# Protein composition of seminal foam from Japanese quail (Coturnix japonica) of a high maternal investment selection line

Male Japanese quail produce a whitish foam from the cloacal (proctodeal) gland, which is transferred with semen at mating and improves fertilisation success. Foam was collected from adult males of a line selected for high maternal investment in eggs. Material from two males was pooled into each sample, and the proteins were identified and quantified by label-free LC-MS/MS.

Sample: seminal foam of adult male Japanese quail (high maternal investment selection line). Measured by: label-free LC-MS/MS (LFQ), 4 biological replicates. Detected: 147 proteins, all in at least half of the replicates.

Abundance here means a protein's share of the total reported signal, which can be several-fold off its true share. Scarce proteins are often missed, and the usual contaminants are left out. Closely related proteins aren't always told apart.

Ovoinhibitor (LOC107320451): 17%; Annexin (ANXA1): 12%; IF rod domain-containing protein (A0A8C2STG9): 10%; Ovotransferrin (LTF): 7.6%; Uncharacterized protein (A0A8C2UDZ2): 5%; Extracellular fatty acid-binding protein (LOC107321681): 4.9%; Secreted protein (A0A8C2Y6G8): 3.9%; Polymeric immunoglobulin receptor-like (LOC107324776): 3%; Periplakin (PPL): 2.6%; IF rod domain-containing protein (A0A8C2STB4): 2.5%; Spectrin beta chain (SPTBN1): 2.4%; Apolipoprotein A-I (APOA1): 2.3%; Neuroblast differentiation-associated protein AHNAK-like (LOC107307076): 2%; Lysozyme g (LOC107307139): 1.6%; Protein S100-A12-like (LOC107324456): 1.3%; Annexin (ANXA2): 1.3%.
Actin gamma 1 (ACTG1): 1.3%; Desmoplakin (DSP): 1%; Keratin, type I cytoskeletal 19 (KRT19): 1%; Protein TsetseEP-like (LOC107324365): 0.9%; Transglutaminase 4 (TGM4): 0.86%; Nucleobindin 2 (NUCB2): 0.7%; Envoplakin (EVPL): 0.63%; Albumin (ALB): 0.61%; CUB and zona pellucida-like domain-containing protein 1 (A0A8C2UCJ4): 0.58%; Protein S100-A10 (S100A10): 0.58%; Neuroblast differentiation-associated protein AHNAK-like (LOC107307889): 0.58%; Immunoglobulin lambda like polypeptide 1 (A0A8C2Y9E7): 0.53%; Amine oxidase (IL4I1): 0.52%; Actin beta (ACTB): 0.47%; Elongation factor 1-alpha (EEF1A1): 0.46%; Junction plakoglobin (JUP): 0.42%.
Keratin, type II cytoskeletal 8-like (LOC107325791): 0.41%; Deleted in malignant brain tumors 1 protein-like (LOC107325873): 0.39%; Annexin (ANXA7): 0.38%; Histone H2B (LOC107312379): 0.38%; Aldo-keto reductase family 1 member B10-like (LOC107314935): 0.32%; Ovostatin-like (LOC107318442): 0.32%; Stratifin (SFN): 0.31%; Ig-like domain-containing protein (A0A8C2SPY6): 0.26%; Vitronectin (VTN): 0.25%; Peroxiredoxin-6 (PRDX6): 0.23%; Peroxiredoxin-1 (PRDX1): 0.22%; Tropomyosin 3 (TPM3): 0.21%; Ubiquitin-60S ribosomal protein L40 (UBA52): 0.19%; Glyceraldehyde-3-phosphate dehydrogenase (GAPDH): 0.19%; S100 calcium binding protein A16 (S100A16): 0.19%; Heat shock cognate 71 kDa protein (HSPA8): 0.18%.
Histone H4 (LOC107312412): 0.18%; SAM and HD domain containing deoxynucleoside triphosphate triphosphohydrolase 1 (SAMHD1): 0.18%; Matrilysin-like (LOC107308406): 0.18%; Protein S100-A9-like (LOC107324455): 0.16%; Pyruvate kinase (PKM): 0.13%; Histone H1.10 (LOC107312365): 0.12%; Uroplakin-3b-like protein (LOC107322461): 0.12%; Gamma-aminobutyric acid type A receptor alpha5 subunit (GABRA5): 0.12%; Tubulin beta chain (TUBB4B): 0.12%; Tubulin alpha chain (TUBA1A): 0.11%; Ig-like domain-containing protein (A0A8C2Y5R9): 0.11%; Protein S100 (S100A11): 0.1%; Trypsin II-P29-like (LOC107319244): 0.096%; Tyrosine 3-monooxygenase/tryptophan 5-monooxygenase activation protein epsilon (YWHAE): 0.094%; Annexin (ANXA8L1): 0.088%; Ig-like domain-containing protein (A0A8C2SSS2): 0.083%.
Brain-specific angiogenesis inhibitor 1-associated protein 2 (BAIAP2): 0.082%; Plakophilin 1 (PKP1): 0.081%; Plastin 3 (PLS3): 0.079%; Transketolase (TKT): 0.079%; Protein S100-A14-like (LOC107324459): 0.078%; Epidermal differentiation protein (A0A8C2TT27): 0.072%; IF rod domain-containing protein (A0A8C2Y6G9): 0.069%; Methanethiol oxidase (LOC107324578): 0.068%; Fatty acid binding protein 3 (FABP3): 0.067%; POF1B actin binding protein (POF1B): 0.066%; Prosaposin (PSAP): 0.063%; Furin, paired basic amino acid cleaving enzyme (FURIN): 0.063%; Methanethiol oxidase (LOC107324581): 0.062%; Trypsin I-P1-like (LOC107319263): 0.062%; HtrA serine peptidase 1 (HTRA1): 0.061%; Spectrin alpha, non-erythrocytic 1 (SPTAN1): 0.06%.
Apolipoprotein A4 (APOA4): 0.057%; Transaldolase (TALDO1): 0.056%; Catenin alpha 1 (CTNNA1): 0.056%; Villin like (VILL): 0.055%; Myosin heavy chain 9 (MYH9): 0.055%; Tropomyosin 1 (TPM1): 0.055%; Peptidyl-prolyl cis-trans isomerase (A0A8C2TK21): 0.049%; Avian beta-defensin 9 (AvBD9): 0.049%; Heat shock protein 70kDa (HSPA2): 0.046%; UDP-glucose 6-dehydrogenase (UGDH): 0.045%; Lamin A/C (LMNA): 0.045%; Ezrin (EZR): 0.044%; Phosphatidylethanolamine binding protein 1 (PEBP1): 0.043%; Destrin, actin depolymerizing factor (DSTN): 0.042%; Heat shock protein 90kDa alpha (Cytosolic), class A member 1 (HSP90AA1): 0.041%; Chymotrypsin like (CTRL): 0.039%.
Glucose-6-phosphate isomerase (GPI): 0.039%; Glutathione peroxidase (GPX3): 0.038%; EPS8 like 2 (EPS8L2): 0.037%; Prostate stem cell antigen (PSCA): 0.037%; LIM domain 7 (LMO7): 0.036%; IQ motif containing GTPase activating protein 1 (IQGAP1): 0.036%; Fructose-bisphosphate aldolase (ALDOC): 0.034%; Annexin (ANXA11): 0.033%; Hemopexin (HPX): 0.033%; Catenin delta 1 (CTNND1): 0.033%; Complement factor D (CFD): 0.033%; 78 kDa glucose-regulated protein (HSPA5): 0.032%; 40S ribosomal protein SA (RPSA): 0.031%; Poly(rC) binding protein 2 (PCBP2): 0.031%; Catenin beta 1 (CTNNB1): 0.03%; Protein S100-A6 (LOC107324454): 0.03%.
ATP synthase subunit beta (ATP5F1B): 0.03%; Epidermal differentiation protein (A0A8C2YCU6): 0.028%; Tripartite motif containing 29 (TRIM29): 0.027%; NADP-dependent oxidoreductase domain-containing protein (A0A8C2U4C2): 0.026%; 6-phosphogluconate dehydrogenase, decarboxylating (PGD): 0.026%; Cornulin-like (LOC107324390): 0.025%; Alpha-actinin-1 (LOC107314914): 0.023%; Aldehyde dehydrogenase 2 family member (ALDH2): 0.021%; Lamin B2 (LMNB2): 0.021%; Glutathione hydrolase (GGT1): 0.021%; L-lactate dehydrogenase (LDHB): 0.021%; Voltage dependent anion channel 2 (VDAC2): 0.02%; Tyrosine 3-monooxygenase/tryptophan 5-monooxygenase activation protein gamma (YWHAG): 0.02%; Chloride intracellular channel 4 (CLIC4): 0.019%; Tubulin polymerization promoting protein family member 3 (TPPP3): 0.019%; Alpha-amylase (LOC107317186): 0.018%.
Cobalamin binding intrinsic factor (CBLIF): 0.018%; Chymotrypsin C (CTRC): 0.017%; Filamin B (FLNB): 0.017%; Programmed cell death 6 interacting protein (PDCD6IP): 0.017%; Mesothelin-like protein (LOC107320636): 0.017%; Cystatin (P81061): 0.014%; Eukaryotic translation elongation factor 2 (EEF2): 0.013%; EF-hand domain-containing protein (A0A8C2SPX6): 0.013%; Semaphorin-3C (SEMA3C): 0.012%; 14-3-3 protein theta (YWHAQ): 0.012%; Myosin XVB (A0A8C2UF51): 0.011%; Cathepsin D (CTSD): 0.011%; ST3 beta-galactoside alpha-2,3-sialyltransferase 1 (ST3GAL1): 0.011%; Aldehyde dehydrogenase 1 family member A1 (ALDH1A1): 0.0095%; Aldehyde dehydrogenase (ALDH3B1): 0.0092%; 2-5 oligoadenylate synthase (OASL): 0.0085%.
Cytochrome P450 3A (LOC107320785): 0.0076%; ADP-ribosylation factor (ARF4): 0.0058%; ATP synthase subunit alpha (ATP5F1A): 0.0056%.

Secreted antimicrobial and protease-inhibiting proteins familiar from avian egg white and mucosal secretions rank highly: ovoinhibitor, ovotransferrin, lysozyme g and a polymeric immunoglobulin receptor-like protein. Annexins, keratins and the desmosome and cornified-envelope proteins periplakin, desmoplakin and envoplakin are also prominent. These most likely come from epithelial cells of the cloacal gland shed into the foam, so not every protein listed need be actively secreted.